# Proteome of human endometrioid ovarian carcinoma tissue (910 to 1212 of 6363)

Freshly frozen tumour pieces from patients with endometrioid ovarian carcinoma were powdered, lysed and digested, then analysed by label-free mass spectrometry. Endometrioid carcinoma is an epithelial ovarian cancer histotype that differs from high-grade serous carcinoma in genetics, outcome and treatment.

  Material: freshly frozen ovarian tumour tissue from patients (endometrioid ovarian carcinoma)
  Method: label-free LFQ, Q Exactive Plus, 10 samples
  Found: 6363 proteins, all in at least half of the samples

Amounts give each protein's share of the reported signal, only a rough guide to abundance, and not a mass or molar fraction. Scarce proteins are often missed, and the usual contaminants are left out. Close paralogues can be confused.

rank,gene,accession,name,abundance (%)
910,CNP,P09543,"2',3'-cyclic-nucleotide 3'-phosphodiesterase",0.017
911,SCARB2,Q14108,Lysosome membrane protein 2,0.017
912,RNF213,Q63HN8,E3 ubiquitin-protein ligase RNF213,0.017
913,GSS,P48637,Glutathione synthetase,0.017
914,PDHA1,P08559,"Pyruvate dehydrogenase E1 component subunit alpha, somatic form, mitochondrial",0.017
915,CD59,P13987,CD59 glycoprotein,0.017
916,SEC22B,O75396,Vesicle-trafficking protein SEC22b,0.017
917,GLO1,Q04760,Lactoylglutathione lyase,0.016
918,KCTD12,Q96CX2,BTB/POZ domain-containing protein KCTD12,0.016
919,BLVRB,P30043,Flavin reductase (NADPH),0.016
920,UBA2,Q9UBT2,SUMO-activating enzyme subunit 2,0.016
921,CYC1,P08574,"Cytochrome c1, heme protein, mitochondrial",0.016
922,DLST,P36957,"Dihydrolipoyllysine-residue succinyltransferase component of 2-oxoglutarate dehydrogenase complex, mitochondrial",0.016
923,ANP32B,Q92688,Acidic leucine-rich nuclear phosphoprotein 32 family member B,0.016
924,ME2,P23368,"NAD-dependent malic enzyme, mitochondrial",0.016
925,AP3D1,O14617,AP-3 complex subunit delta-1,0.016
926,UQCRFS1/UQCRFS1P1,P47985,"Cytochrome b-c1 complex subunit Rieske, mitochondrial",0.016
927,COL3A1,P02461,Collagen alpha-1(III) chain,0.016
928,FLT1,P17948,Vascular endothelial growth factor receptor 1,0.016
929,GSTM3,P21266,Glutathione S-transferase Mu 3,0.016
930,SNU13,P55769,NHP2-like protein 1,0.016
931,CYB5A,P00167,Cytochrome b5,0.016
932,ATL3,Q6DD88,Atlastin-3,0.016
933,GBE1,Q04446,"1,4-alpha-glucan-branching enzyme",0.016
934,ALYREF,Q86V81,THO complex subunit 4,0.016
935,CTSC,P53634,Dipeptidyl peptidase 1,0.016
936,GDI1,P31150,Rab GDP dissociation inhibitor alpha,0.016
937,SRP9,P49458,Signal recognition particle 9 kDa protein,0.016
938,SERPIND1,P05546,Heparin cofactor 2,0.016
939,RPS28,P62857,Small ribosomal subunit protein eS28,0.016
940,FKBP10,Q96AY3,Peptidyl-prolyl cis-trans isomerase FKBP10,0.016
941,FBLN5,Q9UBX5,Fibulin-5,0.016
942,TXNRD1,Q16881,"Thioredoxin reductase 1, cytoplasmic",0.016
943,TMEM43,Q9BTV4,Transmembrane protein 43,0.016
944,CD163,Q86VB7,Scavenger receptor cysteine-rich type 1 protein M130,0.016
945,EIF2S2,P20042,Eukaryotic translation initiation factor 2 subunit 2,0.016
946,SSR4,P51571,Translocon-associated protein subunit delta,0.016
947,EIF4H,Q15056,Eukaryotic translation initiation factor 4H,0.016
948,CLTA,P09496,Clathrin light chain A,0.016
949,AIMP1,Q12904,Aminoacyl tRNA synthase complex-interacting multifunctional protein 1,0.016
950,MAPRE1,Q15691,Microtubule-associated protein RP/EB family member 1,0.016
951,TMED2,Q15363,Transmembrane emp24 domain-containing protein 2,0.016
952,RPL36AL,Q969Q0,Ribosomal protein eL42-like,0.016
953,PTK7,Q13308,Inactive tyrosine-protein kinase 7,0.016
954,PAPSS1,O43252,Bifunctional 3'-phosphoadenosine 5'-phosphosulfate synthase 1,0.016
955,RPL37A,P61513,Large ribosomal subunit protein eL43,0.016
956,NASP,P49321,Nuclear autoantigenic sperm protein,0.016
957,PSMB3,P49720,Proteasome subunit beta type-3,0.016
958,RPS27L,Q71UM5,Ribosomal protein eS27-like,0.016
959,AK4,P27144,"Adenylate kinase 4, mitochondrial",0.016
960,BLVRA,P53004,Biliverdin reductase A,0.016
961,C1QBP,Q07021,"Complement component 1 Q subcomponent-binding protein, mitochondrial",0.016
962,IGKV3-20,P01619,Immunoglobulin kappa variable 3-20,0.016
963,WDR35,Q9P2L0,WD repeat-containing protein 35,0.016
964,MOGS,Q13724,Mannosyl-oligosaccharide glucosidase,0.016
965,STRAP,Q9Y3F4,Serine-threonine kinase receptor-associated protein,0.015
966,PUF60,Q9UHX1,Poly(U)-binding-splicing factor PUF60,0.015
967,GFUS,Q13630,GDP-L-fucose synthase,0.015
968,PPIH,O43447,Peptidyl-prolyl cis-trans isomerase H,0.015
969,ELAVL1,Q15717,ELAV-like protein 1,0.015
970,ABCE1,P61221,ATP-binding cassette sub-family E member 1,0.015
971,SNRNP70,P08621,U1 small nuclear ribonucleoprotein 70 kDa,0.015
972,TRIM5,Q9C035,Tripartite motif-containing protein 5,0.015
973,CD74,P04233,HLA class II histocompatibility antigen gamma chain,0.015
974,AFDN,P55196,Afadin,0.015
975,RPL18A,Q02543,Large ribosomal subunit protein eL20,0.015
976,TNKS1BP1,Q9C0C2,182 kDa tankyrase-1-binding protein,0.015
977,HSDL2,Q6YN16,Hydroxysteroid dehydrogenase-like protein 2,0.015
978,SAR1A,Q9NR31,Small COPII coat GTPase SAR1A,0.015
979,SNRPB/SNRPN,P14678,Small nuclear ribonucleoprotein-associated proteins B and B',0.015
980,EIF3I,Q13347,Eukaryotic translation initiation factor 3 subunit I,0.015
981,RPL34,P49207,Large ribosomal subunit protein eL34,0.015
982,TP53I3,Q53FA7,Quinone oxidoreductase PIG3,0.015
983,API5,Q9BZZ5,Apoptosis inhibitor 5,0.015
984,HIBCH,Q6NVY1,"3-hydroxyisobutyryl-CoA hydrolase, mitochondrial",0.015
985,PITRM1,Q5JRX3,"Presequence protease, mitochondrial",0.015
986,ARL8B,Q9NVJ2,ADP-ribosylation factor-like protein 8B,0.015
987,ITPR3,Q14573,"Inositol 1,4,5-trisphosphate-gated calcium channel ITPR3",0.015
988,ASPH,Q12797,Aspartyl/asparaginyl beta-hydroxylase,0.015
989,RO60,P10155,RNA-binding protein RO60,0.015
990,UFL1,O94874,E3 UFM1-protein ligase 1,0.015
991,GBP1,P32455,Guanylate-binding protein 1,0.015
992,AP2A2,O94973,AP-2 complex subunit alpha-2,0.015
993,TNPO1,Q92973,Transportin-1,0.015
994,EIF4A2,Q14240,Eukaryotic initiation factor 4A-II,0.015
995,EHD2,Q9NZN4,EH domain-containing protein 2,0.015
996,SEC61A1,P61619,Protein transport protein Sec61 subunit alpha isoform 1,0.015
997,BPNT1,O95861,"3'(2'),5'-bisphosphate nucleotidase 1",0.015
998,RBM14,Q96PK6,RNA-binding protein 14,0.015
999,SUCLG1,P53597,"Succinate--CoA ligase [ADP/GDP-forming] subunit alpha, mitochondrial",0.015
1000,ACADM,P11310,"Medium-chain specific acyl-CoA dehydrogenase, mitochondrial",0.015
1001,LTBP2,Q14767,Latent-transforming growth factor beta-binding protein 2,0.015
1002,RPS10/RPS10P5,P46783,Small ribosomal subunit protein eS10,0.015
1003,VWF,P04275,von Willebrand factor,0.015
1004,LUC7L2,Q9Y383,Putative RNA-binding protein Luc7-like 2,0.015
1005,IGF2R,P11717,Cation-independent mannose-6-phosphate receptor,0.015
1006,PSMD12,O00232,26S proteasome non-ATPase regulatory subunit 12,0.015
1007,SRSF7,Q16629,Serine/arginine-rich splicing factor 7,0.015
1008,GNB2,P62879,Guanine nucleotide-binding protein G(I)/G(S)/G(T) subunit beta-2,0.015
1009,CAD,P27708,Multifunctional protein CAD,0.015
1010,MYO1D,O94832,Unconventional myosin-Id,0.015
1011,C4B,P0C0L5,Complement C4-B,0.015
1012,SEC24C,P53992,Protein transport protein Sec24C,0.015
1013,CAST,P20810,Calpastatin,0.015
1014,TRA2B,P62995,Transformer-2 protein homolog beta,0.015
1015,IVD,P26440,"Isovaleryl-CoA dehydrogenase, mitochondrial",0.015
1016,MGST3,O14880,"Glutathione S-transferase 3, mitochondrial",0.015
1017,FARSA,Q9Y285,Phenylalanine--tRNA ligase alpha subunit,0.015
1018,PPP1R7,Q15435,Protein phosphatase 1 regulatory subunit 7,0.015
1019,SRRT,Q9BXP5,Serrate RNA effector molecule homolog,0.014
1020,SLC25A1,P53007,"Tricarboxylate transport protein, mitochondrial",0.014
1021,AMBP,P02760,Protein AMBP,0.014
1022,PCNA,P12004,Proliferating cell nuclear antigen,0.014
1023,TTLL12,Q14166,Tubulin--tyrosine ligase-like protein 12,0.014
1024,ADD1,P35611,Alpha-adducin,0.014
1025,NACA,E9PAV3,"Nascent polypeptide-associated complex subunit alpha, muscle-specific form",0.014
1026,SNRPA,P09012,U1 small nuclear ribonucleoprotein A,0.014
1027,APCS,P02743,Serum amyloid P-component,0.014
1028,UBE2I,P63279,SUMO-conjugating enzyme UBC9,0.014
1029,USP9X,Q93008,Ubiquitin carboxyl-terminal hydrolase 9X,0.014
1030,RPS15,P62841,Small ribosomal subunit protein uS19,0.014
1031,PRKAR1A,P10644,cAMP-dependent protein kinase type I-alpha regulatory subunit,0.014
1032,STOM,P27105,Stomatin,0.014
1033,YARS1,P54577,"Tyrosine--tRNA ligase, cytoplasmic",0.014
1034,ABRACL,Q9P1F3,Costars family protein ABRACL,0.014
1035,EIF4B,P23588,Eukaryotic translation initiation factor 4B,0.014
1036,GGCT,O75223,Gamma-glutamylcyclotransferase,0.014
1037,IST1,P53990,IST1 homolog,0.014
1038,PAFAH1B2,P68402,Platelet-activating factor acetylhydrolase IB subunit alpha2,0.014
1039,CDC37,Q16543,Hsp90 co-chaperone Cdc37,0.014
1040,ETF1,P62495,Eukaryotic peptide chain release factor subunit 1,0.014
1041,SF1,Q15637,Splicing factor 1,0.014
1042,NAGK,Q9UJ70,N-acetyl-D-glucosamine kinase,0.014
1043,MUC1,P15941,Mucin-1,0.014
1044,RAD50,Q92878,DNA repair protein RAD50,0.014
1045,CROCC,Q5TZA2,Rootletin,0.014
1046,PPP2CB,P62714,Serine/threonine-protein phosphatase 2A catalytic subunit beta isoform,0.014
1047,CRIP1,P50238,Cysteine-rich protein 1,0.014
1048,NCKAP1,Q9Y2A7,Nck-associated protein 1,0.014
1049,CD44,P16070,CD44 antigen,0.014
1050,TOP1,P11387,DNA topoisomerase 1,0.014
1051,NDUFA4,O00483,Cytochrome c oxidase subunit NDUFA4,0.014
1052,COX6C,P09669,Cytochrome c oxidase subunit 6C,0.014
1053,THUMPD1,Q9NXG2,THUMP domain-containing protein 1,0.014
1054,EIF3M,Q7L2H7,Eukaryotic translation initiation factor 3 subunit M,0.014
1055,SAFB,Q15424,Scaffold attachment factor B1,0.014
1056,PPP1CB,P62140,Serine/threonine-protein phosphatase PP1-beta catalytic subunit,0.014
1057,DBNL,Q9UJU6,Drebrin-like protein,0.014
1058,SUPT16H,Q9Y5B9,FACT complex subunit SPT16,0.014
1059,NEO1,Q92859,Neogenin,0.014
1060,TWF2,Q6IBS0,Twinfilin-2,0.014
1061,DNAJC10,Q8IXB1,DnaJ homolog subfamily C member 10,0.014
1062,SERPINF2,P08697,Alpha-2-antiplasmin,0.014
1063,ARPC1A,Q92747,Actin-related protein 2/3 complex subunit 1A,0.014
1064,FBP1,P09467,"Fructose-1,6-bisphosphatase 1",0.014
1065,RAB1B,Q9H0U4,Ras-related protein Rab-1B,0.014
1066,REEP5,Q00765,Receptor expression-enhancing protein 5,0.014
1067,AP1G1,O43747,AP-1 complex subunit gamma-1,0.014
1068,APEH,P13798,Acylamino-acid-releasing enzyme,0.014
1069,GNPDA1,P46926,Glucosamine-6-phosphate deaminase 1,0.014
1070,S100A16,Q96FQ6,Protein S100-A16,0.014
1071,TXNDC17,Q9BRA2,Thioredoxin domain-containing protein 17,0.014
1072,GMPS,P49915,GMP synthase [glutamine-hydrolyzing],0.014
1073,MYLK,Q15746,"Myosin light chain kinase, smooth muscle",0.014
1074,CA2,P00918,Carbonic anhydrase 2,0.014
1075,PSAT1,Q9Y617,Phosphoserine aminotransferase,0.013
1076,P4HA1,P13674,Prolyl 4-hydroxylase subunit alpha-1,0.013
1077,ERH,P84090,Enhancer of rudimentary homolog,0.013
1078,BUB3,O43684,Mitotic checkpoint protein BUB3,0.013
1079,TARDBP,Q13148,TAR DNA-binding protein 43,0.013
1080,NUCB2,P80303,Nucleobindin-2,0.013
1081,TJP1,Q07157,Tight junction protein 1,0.013
1082,RECQL,P46063,ATP-dependent DNA helicase Q1,0.013
1083,RPS24,P62847,Small ribosomal subunit protein eS24,0.013
1084,SMC1A,Q14683,Structural maintenance of chromosomes protein 1A,0.013
1085,HGD,Q93099,"Homogentisate 1,2-dioxygenase",0.013
1086,NOMO2/NOMO3/NOMO1,Q5JPE7,BOS complex subunit NOMO2,0.013
1087,ACSL4,O60488,Long-chain-fatty-acid--CoA ligase 4,0.013
1088,METAP1,P53582,Methionine aminopeptidase 1,0.013
1089,HPRT1,P00492,Hypoxanthine-guanine phosphoribosyltransferase,0.013
1090,PCMT1,P22061,Protein-L-isoaspartate(D-aspartate) O-methyltransferase,0.013
1091,EIF6,P56537,Eukaryotic translation initiation factor 6,0.013
1092,CTSG,P08311,Cathepsin G,0.013
1093,AKR7A2,O43488,Aflatoxin B1 aldehyde reductase member 2,0.013
1094,SLC25A11,Q02978,Mitochondrial 2-oxoglutarate/malate carrier protein,0.013
1095,FDXR,P22570,"NADPH:adrenodoxin oxidoreductase, mitochondrial",0.013
1096,EIF5B,O60841,Eukaryotic translation initiation factor 5B,0.013
1097,SF3A3,Q12874,Splicing factor 3A subunit 3,0.013
1098,PSPC1,Q8WXF1,Paraspeckle component 1,0.013
1099,SSBP1,Q04837,"Single-stranded DNA-binding protein, mitochondrial",0.013
1100,AKR1C3,P42330,Aldo-keto reductase family 1 member C3,0.013
1101,UBE2V2,Q15819,Ubiquitin-conjugating enzyme E2 variant 2,0.013
1102,LRG1,P02750,Leucine-rich alpha-2-glycoprotein,0.013
1103,RBBP4,Q09028,Histone-binding protein RBBP4,0.013
1104,NSFL1C,Q9UNZ2,NSFL1 cofactor p47,0.013
1105,SMARCC2,Q8TAQ2,SWI/SNF complex subunit SMARCC2,0.013
1106,CALM3/CALM2/CALM1,P0DP25,Calmodulin-3,0.013
1107,FLOT2,Q14254,Flotillin-2,0.013
1108,PAK2,Q13177,Serine/threonine-protein kinase PAK 2,0.013
1109,TPP2,P29144,Tripeptidyl-peptidase 2,0.013
1110,RBM4,Q9BWF3,RNA-binding protein 4,0.013
1111,HARS1,P12081,"Histidine--tRNA ligase, cytoplasmic",0.013
1112,DLAT,P10515,"Dihydrolipoyllysine-residue acetyltransferase component of pyruvate dehydrogenase complex, mitochondrial",0.013
1113,PDXDC1,Q6P996,Pyridoxal-dependent decarboxylase domain-containing protein 1,0.013
1114,TOR1AIP1,Q5JTV8,Torsin-1A-interacting protein 1,0.013
1115,S100A13,Q99584,Protein S100-A13,0.013
1116,BSG,P35613,Basigin,0.013
1117,HLA-C,P10321,"HLA class I histocompatibility antigen, C alpha chain",0.013
1118,TM9SF3,Q9HD45,Transmembrane 9 superfamily member 3,0.013
1119,FAM98B,Q52LJ0,Protein FAM98B,0.013
1120,KIAA1217,Q5T5P2,Sickle tail protein homolog,0.013
1121,OPA1,O60313,"Dynamin-like GTPase OPA1, mitochondrial",0.013
1122,SUN2,Q9UH99,SUN domain-containing protein 2,0.013
1123,CST3,P01034,Cystatin-C,0.013
1124,IPO7,O95373,Importin-7,0.013
1125,NT5E,P21589,5'-nucleotidase,0.013
1126,ANP32E,Q9BTT0,Acidic leucine-rich nuclear phosphoprotein 32 family member E,0.013
1127,EWSR1,Q01844,RNA-binding protein EWS,0.013
1128,TMOD3,Q9NYL9,Tropomodulin-3,0.012
1129,ITGA1,P56199,Integrin alpha-1,0.012
1130,PDLIM7,Q9NR12,PDZ and LIM domain protein 7,0.012
1131,LETM1,O95202,Mitochondrial proton/calcium exchanger protein,0.012
1132,CYB5B,O43169,Cytochrome b5 type B,0.012
1133,RAB3D,O95716,Ras-related protein Rab-3D,0.012
1134,CAPRIN1,Q14444,Caprin-1,0.012
1135,U2AF1,Q01081,Splicing factor U2AF 35 kDa subunit,0.012
1136,IGHV3-30-5/IGHV3-30,P0DP03,Immunoglobulin heavy variable 3-30-5,0.012
1137,CYRIB,Q9NUQ9,CYFIP-related Rac1 interactor B,0.012
1138,ADK,P55263,Adenosine kinase,0.012
1139,ASS1,P00966,Argininosuccinate synthase,0.012
1140,FLII,Q13045,Protein flightless-1 homolog,0.012
1141,DNAJC3,Q13217,DnaJ homolog subfamily C member 3,0.012
1142,ADISSP,Q9GZN8,Adipose-secreted signaling protein,0.012
1143,AP3B1,O00203,AP-3 complex subunit beta-1,0.012
1144,CTBP2,P56545,C-terminal-binding protein 2,0.012
1145,ACIN1,Q9UKV3,Apoptotic chromatin condensation inducer in the nucleus,0.012
1146,SRRM2,Q9UQ35,Serine/arginine repetitive matrix protein 2,0.012
1147,ISOC1,Q96CN7,Isochorismatase domain-containing protein 1,0.012
1148,LRRFIP1,Q32MZ4,Leucine-rich repeat flightless-interacting protein 1,0.012
1149,CTNNA2,P26232,Catenin alpha-2,0.012
1150,DIAPH1,O60610,Protein diaphanous homolog 1,0.012
1151,SKP1,P63208,S-phase kinase-associated protein 1,0.012
1152,STMN1,P16949,Stathmin,0.012
1153,BZW1,Q7L1Q6,eIF5-mimic protein 2,0.012
1154,SSRP1,Q08945,FACT complex subunit SSRP1,0.012
1155,STOML2,Q9UJZ1,"Stomatin-like protein 2, mitochondrial",0.012
1156,CLINT1,Q14677,Clathrin interactor 1,0.012
1157,SUMO4,Q6EEV6,Small ubiquitin-related modifier 4,0.012
1158,TM9SF2,Q99805,Transmembrane 9 superfamily member 2,0.012
1159,UBQLN1,Q9UMX0,Ubiquilin-1,0.012
1160,OSBP,P22059,Oxysterol-binding protein 1,0.012
1161,PHPT1,Q9NRX4,14 kDa phosphohistidine phosphatase,0.012
1162,LRRC47,Q8N1G4,Leucine-rich repeat-containing protein 47,0.012
1163,TFRC,P02786,Transferrin receptor protein 1,0.012
1164,MANF,P55145,Mesencephalic astrocyte-derived neurotrophic factor,0.012
1165,EIF3D,O15371,Eukaryotic translation initiation factor 3 subunit D,0.012
1166,TUBB3,Q13509,Tubulin beta-3 chain,0.012
1167,EHD4,Q9H223,EH domain-containing protein 4,0.012
1168,UTRN,P46939,Utrophin,0.012
1169,ECI1,P42126,"Enoyl-CoA delta isomerase 1, mitochondrial",0.012
1170,MFAP2,P55001,Microfibrillar-associated protein 2,0.012
1171,IGKV3-15/IGKV3D-7,P01624,Immunoglobulin kappa variable 3-15,0.012
1172,NAXE,Q8NCW5,NAD(P)H-hydrate epimerase,0.012
1173,PBXIP1,Q96AQ6,Pre-B-cell leukemia transcription factor-interacting protein 1,0.012
1174,PACSIN2,Q9UNF0,Protein kinase C and casein kinase substrate in neurons protein 2,0.012
1175,PSMD8,P48556,26S proteasome non-ATPase regulatory subunit 8,0.012
1176,ETHE1,O95571,"Persulfide dioxygenase ETHE1, mitochondrial",0.012
1177,MPST,P25325,3-mercaptopyruvate sulfurtransferase,0.012
1178,MAT2B,Q9NZL9,Methionine adenosyltransferase 2 subunit beta,0.012
1179,XPOT,O43592,Exportin-T,0.012
1180,SYNGR2,O43760,Synaptogyrin-2,0.012
1181,COX7A2,P14406,"Cytochrome c oxidase subunit 7A2, mitochondrial",0.012
1182,VPS29,Q9UBQ0,Vacuolar protein sorting-associated protein 29,0.012
1183,PEPD,P12955,Xaa-Pro dipeptidase,0.012
1184,HMGN1,P05114,Non-histone chromosomal protein HMG-14,0.012
1185,SMC3,Q9UQE7,Structural maintenance of chromosomes protein 3,0.012
1186,HSPA2,P54652,Heat shock-related 70 kDa protein 2,0.012
1187,UBTF,P17480,Nucleolar transcription factor 1,0.012
1188,TUBB6,Q9BUF5,Tubulin beta-6 chain,0.012
1189,AGL,P35573,Glycogen debranching enzyme,0.012
1190,RSL1D1,O76021,Ribosomal L1 domain-containing protein 1,0.012
1191,PTPA,Q15257,Serine/threonine-protein phosphatase 2A activator,0.012
1192,AKAP12,Q02952,A-kinase anchor protein 12,0.012
1193,SMS,P52788,Spermine synthase,0.012
1194,ERMP1,Q7Z2K6,Endoplasmic reticulum metallopeptidase 1,0.011
1195,GMDS,O60547,"GDP-mannose 4,6 dehydratase",0.011
1196,PCCA,P05165,"Propionyl-CoA carboxylase alpha chain, mitochondrial",0.011
1197,EIF3F,O00303,Eukaryotic translation initiation factor 3 subunit F,0.011
1198,PFKM,P08237,"ATP-dependent 6-phosphofructokinase, muscle type",0.011
1199,NDUFA9,Q16795,"NADH dehydrogenase [ubiquinone] 1 alpha subcomplex subunit 9, mitochondrial",0.011
1200,TSPO,P30536,Translocator protein,0.011
1201,LIMA1,Q9UHB6,LIM domain and actin-binding protein 1,0.011
1202,BTF3L4,Q96K17,Transcription factor BTF3 homolog 4,0.011
1203,PITPNB,P48739,Phosphatidylinositol transfer protein beta isoform,0.011
1204,PGM3,O95394,Phosphoacetylglucosamine mutase,0.011
1205,M6PR,P20645,Cation-dependent mannose-6-phosphate receptor,0.011
1206,RPS23,P62266,Small ribosomal subunit protein uS12,0.011
1207,RTN3,O95197,Reticulon-3,0.011
1208,NUP205,Q92621,Nuclear pore complex protein Nup205,0.011
1209,DBN1,Q16643,Drebrin,0.011
1210,MCTS1,Q9ULC4,Malignant T-cell-amplified sequence 1,0.011
1211,NIPSNAP3A,Q9UFN0,Protein NipSnap homolog 3A,0.011
1212,CD63,P08962,CD63 antigen,0.011